micu1, Calcium uptake protein 1, mitochondrial in Danio rerio

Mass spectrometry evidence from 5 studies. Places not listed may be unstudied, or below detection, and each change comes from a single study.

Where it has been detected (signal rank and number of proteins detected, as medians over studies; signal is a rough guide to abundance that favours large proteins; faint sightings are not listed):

- embryo; rank 2200 of 7700 (1 study)
- larval trunk; rank 2300 of 5700 (1 study)
- PAC2 cells; rank 2500 of 6400 (1 study)
- larva; rank 3200 of 6000 (1 study)
- atrium; rank 3300 of 5300 (1 study)